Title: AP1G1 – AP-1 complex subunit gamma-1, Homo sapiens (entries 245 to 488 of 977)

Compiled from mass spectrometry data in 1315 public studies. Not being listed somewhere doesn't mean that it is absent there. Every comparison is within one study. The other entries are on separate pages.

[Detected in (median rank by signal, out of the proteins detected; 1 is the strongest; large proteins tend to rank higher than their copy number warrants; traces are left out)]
WI-38 cells — no. 790 of 2500 (1 study)
SK-OV-3 cells — no. 1100 of 4800 (3 studies, 730 to 1300)
myoblasts (Homo sapiens with Zika virus) — no. 910 of 3300 (1 study)
substantia nigra — no. 1100 of 5000 (2 studies, 680 to 1600)
Huh7 cells — no. 1300 of 7000 (12 studies, middle half 1200 to 1900)
VCaP cells — no. 1300 of 6300 (2 studies, 1100 to 1400)
A431 cells — no. 1200 of 6200 (4 studies, 960 to 1400)
SEM cells — no. 1400 of 8100 (1 study)
prefrontal cortex — no. 1100 of 5000 (2 studies, 900 to 1300)
SUM159PT cells — no. 1200 of 5600 (5 studies, 440 to 3400)
HUVEC — no. 1300 of 6300 (6 studies, 710 to 1900)
bladder cancer cell lines — no. 1100 of 4900 (1 study)
GP2d cells — no. 1300 of 6200 (1 study)
NUGC-4 cells — no. 770 of 2300 (1 study)
HLE-B3 cells — no. 1100 of 4600 (1 study)
H4 cells — no. 1100 of 5100 (1 study)
KM12L4a cells — no. 1200 of 5600 (1 study)
lung adenocarcinoma cells — no. 1400 of 7100 (2 studies, 1100 to 1600)
testis — no. 1200 of 5700 (1 study)
LX-2 cells — no. 1400 of 7300 (2 studies, 1200 to 1500)
EOL-1 cells — no. 1200 of 5900 (1 study)
OE19 cells — no. 920 of 3200 (1 study)
BxPC-3 cells — no. 940 of 3300 (3 studies, 930 to 1300)
ventricular zone — no. 820 of 2600 (1 study)
jejunal enterocytes — no. 1300 of 6200 (1 study)
frontal cortex — no. 980 of 3700 (5 studies, 410 to 1800)
HCCLM3 cells — no. 1200 of 5800 (1 study)
LNCaP cells — no. 1100 of 5000 (8 studies, middle half 720 to 1200)
maternal-fetal contact region — no. 570 of 1200 (1 study)
SCC13 cells — no. 1100 of 4400 (1 study)
SU.86.86 cells — no. 1500 of 7900 (1 study)
Jurkat cells — no. 1300 of 6300 (16 studies, middle half 1100 to 1600)
PL-21 cells — no. 1200 of 5700 (1 study)
skin mast cells — no. 890 of 2900 (1 study)
pancreatic tumor epithelium — no. 930 of 3200 (1 study)
A549-ACE2 cells — no. 1200 of 5700 (3 studies, 1200 to 1400)
RPE1 cells — no. 1000 of 3800 (4 studies, 800 to 1800)
monocyte-derived macrophages — no. 1100 of 4300 (9 studies, middle half 900 to 1500)
urothelial tumoroids — no. 1000 of 3800 (1 study)
drain fluid — no. 640 of 1500 (1 study)
THP-1 cells — no. 1100 of 4400 (18 studies, middle half 820 to 1600)
HFE145 cells — no. 820 of 2400 (1 study)
MCF10A cells — no. 1300 of 5600 (9 studies, middle half 1200 to 1300)
dermal fibroblasts — no. 1300 of 5700 (9 studies, middle half 1000 to 1300)
colon — no. 1100 of 4400 (7 studies, 780 to 1800)
NCI-H23 cells — no. 1200 of 5400 (2 studies)
neural progenitor cells — no. 1400 of 7300 (3 studies, 1000 to 2700)
N/TERT keratinocytes — no. 1200 of 4700 (1 study)
HPAF-II cells — no. 1000 of 3800 (2 studies, 880 to 1200)
valve interstitial cells — no. 1500 of 7600 (1 study)
adrenal gland — no. 1300 of 6300 (3 studies, 940 to 1800)
JJN-3 cells — no. 1600 of 8400 (1 study)
HepAD38 cells — no. 1100 of 4400 (1 study)
renal proximal tubular epithelial cells (Homo sapiens with BK polyomavirus) — no. 1500 of 7500 (1 study)
lung tumor — no. 1200 of 4700 (5 studies, 1000 to 1900)
prostate cancer cells — no. 1600 of 8400 (2 studies, 1200 to 2000)
Panc-1 cells — no. 1300 of 5900 (7 studies, 680 to 3400)
lung alveoli — no. 700 of 1700 (1 study)
pheochromocytoma cells — no. 1000 of 3600 (1 study)
memory T cells — no. 1300 of 5500 (1 study)
HT-29 cells — no. 1400 of 7100 (6 studies, 990 to 2400)
SW480 and SW620 cells — no. 1000 of 3700 (1 study)
decidua — no. 740 of 1900 (1 study)
SKOV3-IP1 cells — no. 1400 of 6300 (1 study)
KCNR cells — no. 1600 of 8700 (1 study)
SH-SY5Y cells — no. 1500 of 7500 (13 studies, middle half 1300 to 1600)
TEX cells — no. 1400 of 6800 (1 study)
A549-ACE2 cells (Homo sapiens with Severe acute respiratory syndrome coronavirus 2) — no. 1300 of 5700 (3 studies, 1100 to 1400)
HCT116 cells — no. 1200 of 5300 (33 studies, middle half 1000 to 1400)
tubulointerstitium — no. 620 of 1300 (1 study)
tumor pericytes — no. 1300 of 5600 (1 study)
ACHN cells — no. 1000 of 3400 (1 study)
astrocytes — no. 1200 of 4800 (2 studies, 1100 to 1300)
bile duct — no. 1200 of 4600 (1 study)
neuroepithelial stem cells — no. 990 of 3200 (1 study)
JSQ-3 cells — no. 990 of 3300 (1 study)
prostate — no. 1200 of 4700 (2 studies, 770 to 1600)
microglia — no. 1500 of 7200 (1 study)
Purkinje cells — no. 1000 of 3400 (1 study)
aortic endothelial cells — no. 1400 of 6100 (2 studies, 830 to 1900)
activated CD4+ T cells — no. 1000 of 3400 (1 study)
HepG2 cells — no. 1300 of 5800 (21 studies, middle half 1100 to 2000)
bone marrow mesenchymal progenitor cells — no. 1000 of 3500 (1 study)
tumor — no. 1400 of 6200 (1 study)
3D bone model — no. 1000 of 3300 (1 study)
H460 cells — no. 1400 of 6500 (1 study)
mature monocyte-derived dendritic cells — no. 1100 of 3800 (1 study)
patient-derived tumoroids — no. 1400 of 6600 (1 study)
glomerulus — no. 750 of 1800 (3 studies, 690 to 1300)
Flp-In 293 cells — no. 1500 of 7700 (1 study)
mesenchymal stem cells — no. 1200 of 4800 (4 studies, 880 to 1600)
monocyte-derived mature dendritic cells (Homo sapiens with Human alphaherpesvirus 2) — no. 1100 of 3900 (1 study)
white matter — no. 1200 of 4700 (2 studies, 660 to 1800)
glomeruli — no. 1100 of 4000 (2 studies, 930 to 1300)
B cells — no. 1200 of 4900 (2 studies, 1200 to 1300)
H4 neuroglioma cells — no. 1000 of 3500 (1 study)
medulloblastoma — no. 1600 of 7700 (2 studies, 1400 to 1800)
HCC1937 cells — no. 1100 of 4100 (1 study)
embryoid bodies — no. 1500 of 7200 (1 study)
naive T cells — no. 1300 of 5400 (1 study)
AsPC-1 cells — no. 1100 of 4000 (3 studies, 800 to 2300)
DKFZ-BT66 cells — no. 1400 of 5700 (1 study)
K562 cells — no. 1400 of 5900 (23 studies, middle half 1100 to 1800)
renal proximal tubular epithelial cells — no. 1600 of 7500 (1 study)
bone marrow mesenchymal stromal cells — no. 1200 of 4800 (2 studies, 1000 to 1500)
KG-1 cells — no. 1400 of 6000 (1 study)
pluripotent stem cell-derived neurons — no. 1100 of 4100 (1 study)
jejunal mucosa — no. 1400 of 6400 (1 study)
iPSC-derived endothelial cells — no. 1500 of 6700 (1 study)
pericytes (Homo sapiens with Human immunodeficiency virus 1 with Severe acute respiratory syndrome coronavirus 2) — no. 1500 of 6500 (1 study)
SIG-M5 cells — no. 1400 of 5800 (1 study)
urothelial cells — no. 1600 of 7500 (1 study)
MOLM-13 cells — no. 1400 of 5800 (3 studies, 1200 to 1500)
liver metastasis — no. 1500 of 7000 (1 study)
PL45 cells — no. 900 of 2500 (1 study)
HEL92.1.7 cells — no. 1400 of 5800 (1 study)
jejunal enteroids — no. 1500 of 6700 (1 study)
NCH82 cells — no. 920 of 2600 (1 study)
monocytes (Homo sapiens with Zika virus) — no. 970 of 2800 (1 study)
Huh1 cells — no. 1400 of 5900 (2 studies, 640 to 2100)
OCI-AML5 cells — no. 1400 of 5900 (1 study)
RERF-LC-KJ cells — no. 1000 of 3300 (1 study)
cultured breast cell line — no. 1500 of 6900 (1 study)
MKN45 cells — no. 900 of 2400 (1 study)
Burkitt lymphoma tumor — no. 1300 of 4900 (1 study)
HEK293 Flp-In cells — no. 1700 of 8400 (1 study)
HEK293T cells — no. 1400 of 5500 (42 studies, middle half 1100 to 1700)
double-positive cells — no. 1400 of 5800 (1 study)
MOLT-4 cells — no. 1400 of 5600 (2 studies, 1200 to 1600)
iPSC-derived midbrain dopaminergic neurons — no. 1500 of 6800 (2 studies, 1500 to 1600)
HCT-15 cells — no. 1300 of 5400 (1 study)
MM.1S cells — no. 1400 of 5600 (8 studies, middle half 1100 to 1500)
vertebra bone marrow — no. 1400 of 5400 (1 study)
Caki-1 cells — no. 970 of 2800 (2 studies, 870 to 1100)
NB4 cells — no. 1300 of 4900 (2 studies)
metastatic pancreatic ductal adenocarcinoma tumor — no. 1500 of 7000 (1 study)
IGROV1 cells — no. 1300 of 5200 (1 study)
BT-549 cells — no. 1400 of 5900 (4 studies, 1100 to 1500)
bronchial epithelial cells (Homo sapiens with Severe acute respiratory syndrome-related coronavirus) — no. 1400 of 5400 (1 study)
brain microvascular endothelial cells — no. 1300 of 4900 (5 studies, 1200 to 1800)
U251 cells — no. 1400 of 5400 (3 studies, 790 to 2400)
bone marrow stromal stem cells — no. 1100 of 3700 (1 study)
colon organoids — no. 1100 of 3300 (3 studies, 630 to 1200)
SD-1 cells — no. 1400 of 5700 (1 study)
HFF-1 cells — no. 1300 of 4700 (4 studies, 1100 to 2000)
RKO cells — no. 1400 of 5600 (8 studies, middle half 1300 to 1600)
2102Ep cells — no. 1000 of 3200 (1 study)
honeycomb cyst airway — no. 1100 of 3500 (1 study)
triple-negative breast cancer cells — no. 890 of 2300 (1 study)
myoblasts — no. 960 of 2700 (2 studies, 940 to 990)
PSN1 cells — no. 1800 of 8900 (1 study)
skin dermal-epidermal junction — no. 560 of 920 (1 study)
tear fluid — no. 1000 of 3100 (4 studies, 820 to 1500)
ML-2 cells — no. 1400 of 5800 (1 study)
air-liquid interface bronchial epithelial cultures (Homo sapiens with Rhinovirus C) — no. 820 of 1900 (1 study)
SaOS-2 cells — no. 1400 of 5400 (2 studies, 640 to 2100)
KM12 cells — no. 1400 of 5500 (2 studies, 550 to 2200)
SW48 cells — no. 1100 of 3400 (1 study)
A375R cells — no. 1400 of 5600 (1 study)
adrenal medulla — no. 930 of 2400 (1 study)
SK-N-BE(2) cells — no. 1500 of 6600 (2 studies, 1200 to 1900)
bronchoalveolar lavage fluid — no. 1300 of 4600 (1 study)
circulating osteoprogenitor cells — no. 1000 of 2900 (1 study)
HBLAK cells — no. 930 of 2400 (1 study)
RS4;11 cells — no. 1400 of 5800 (1 study)
olfactory bulb — no. 1000 of 3000 (2 studies, 980 to 1100)
QH cells — no. 1100 of 3500 (1 study)
KG-1a cells — no. 1500 of 6000 (1 study)
blood outgrowth endothelial cells — no. 1700 of 8300 (1 study)
PLB-985 cells — no. 1500 of 5900 (1 study)
HT-1080 cells — no. 1400 of 5000 (5 studies, 790 to 1700)
MFM223 and MDA-MB-231 cells — no. 1600 of 6900 (1 study)
fibroblastic foci — no. 690 of 1300 (1 study)
NCI-H1650 cells — no. 1100 of 3300 (1 study)
VM-Cub-1 cells — no. 940 of 2400 (1 study)
astrocytes (Homo sapiens with Severe acute respiratory syndrome coronavirus 2) — no. 1400 of 5600 (1 study)
urothelial cells (Homo sapiens with BK polyomavirus) — no. 1700 of 7500 (1 study)
SW480 cells — no. 1500 of 6500 (9 studies, middle half 1100 to 2000)
HEK293 cells — no. 1500 of 5900 (48 studies, middle half 1200 to 1800)
brainstem — no. 1200 of 4000 (1 study)
astrocytes (Homo sapiens with Human immunodeficiency virus 1 with Severe acute respiratory syndrome coronavirus 2) — no. 1400 of 5600 (1 study)
THP-1 cells (Homo sapiens with Mycobacterium marinum) — no. 1100 of 3100 (1 study)
meibomian gland carcinoma cells — no. 1200 of 3800 (1 study)
MDA-MB-231 cells — no. 1300 of 4600 (36 studies, middle half 1100 to 1600)
cardiac endothelial cells — no. 1800 of 8400 (1 study)
liver endothelial cells — no. 1800 of 8400 (1 study)
intermediate monocytes — no. 1200 of 4100 (1 study)
vertebra — no. 1500 of 5700 (1 study)
neurons — no. 1500 of 5800 (1 study)
iris — no. 1000 of 2800 (1 study)
mature monocyte-derived dendritic cells (Homo sapiens with human herpesvirus 2) — no. 1200 of 3800 (1 study)
JHOC-5 cells — no. 1600 of 6900 (2 studies, 1500 to 1800)
92-1 cells — no. 1100 of 2900 (1 study)
OPM-2 cells — no. 1800 of 8100 (1 study)
bronchial epithelial cells (Homo sapiens with Severe acute respiratory syndrome coronavirus 2) — no. 1400 of 5400 (1 study)
A549-ACE2 cells (Homo sapiens with Severe acute respiratory syndrome-related coronavirus) — no. 1500 of 5700 (1 study)
SGBS preadipocytes — no. 1000 of 2600 (1 study)
brain endothelial cells — no. 1800 of 8500 (1 study)
bronchial epithelial cells — no. 1200 of 3700 (3 studies, 900 to 1400)
UT-7 cells — no. 1500 of 5900 (1 study)
skull — no. 1300 of 4200 (2 studies, 1000 to 1500)
liver — no. 1400 of 4700 (19 studies, middle half 1100 to 2000)
ABC-1 cells — no. 1100 of 3300 (1 study)
monocyte-derived mature dendritic cells (Homo sapiens with Human alphaherpesvirus 1) — no. 1200 of 3900 (1 study)
kidney organoids — no. 1300 of 4200 (1 study)
medulloblastoma tumor — no. 1800 of 8300 (1 study)
UMRC-2 cells — no. 970 of 2400 (1 study)
skin tumor — no. 1600 of 6500 (1 study)
trophoblast stem cells — no. 1400 of 5200 (2 studies, 1400 to 1500)
DLD-1 cells — no. 1200 of 3800 (9 studies, middle half 1100 to 1600)
lentoid bodies — no. 1900 of 8700 (1 study)
Hs 578T cells — no. 1500 of 5600 (2 studies, 1100 to 1900)
LM3 cells — no. 1500 of 5300 (1 study)
monocyte-derived mature dendritic cells — no. 1200 of 3900 (1 study)
HEK293T cells (Homo sapiens with Severe acute respiratory syndrome coronavirus 2) — no. 1400 of 5200 (1 study)
BJ fibroblasts — no. 1000 of 2500 (1 study)
COR-L24 cells — no. 1800 of 8500 (1 study)
olfactory neuroepithelial cells — no. 1100 of 2900 (1 study)
oral squamous cell carcinoma tissue — no. 830 of 1700 (1 study)
LN-229 cells — no. 1100 of 2900 (1 study)
Ramos cells — no. 1300 of 4500 (5 studies, 1000 to 1900)
colon mucosa — no. 1200 of 3700 (4 studies, 1200 to 1400)
HL-60 cells — no. 1500 of 5500 (4 studies, 730 to 1900)
stem cell-derived cardiomyocyte aggregates — no. 1300 of 4000 (1 study)
Huh7 cells (Homo sapiens with Severe acute respiratory syndrome coronavirus 2) — no. 1600 of 5900 (2 studies, 1000 to 2100)
dermal lymphatic endothelial cells — no. 1400 of 4600 (1 study)
LN-18 cells — no. 970 of 2300 (1 study)
epidermis of skin equivalent — no. 1200 of 3700 (1 study)
kidney endothelial cells — no. 1900 of 8500 (1 study)
iPSC-derived cardioids — no. 1400 of 4600 (1 study)
brain — no. 1400 of 4700 (5 studies, 1000 to 1900)
SK-BR-3 cells — no. 1500 of 5600 (3 studies, 530 to 3400)
induced regulatory T cells — no. 1200 of 3500 (1 study)
cultured adipocytes — no. 1600 of 6000 (1 study)
head and neck squamous cell carcinoma tumor — no. 2000 of 9200 (1 study)
A431/CCKBR cells — no. 1200 of 3500 (1 study)
pericytes (Homo sapiens with Severe acute respiratory syndrome coronavirus 2) — no. 1700 of 6500 (1 study)
keratinocytes — no. 1300 of 4100 (6 studies, 1000 to 2900)
LP-1 cells — no. 1900 of 8100 (1 study)
lung endothelial cells — no. 1900 of 8500 (1 study)
RCC4 cells — no. 1600 of 6300 (1 study)
nasal secretions — no. 770 of 1400 (1 study)
CD8+ T cell clones — no. 1100 of 2800 (1 study)
NIH:OVCAR-3 cells — no. 1500 of 4900 (1 study)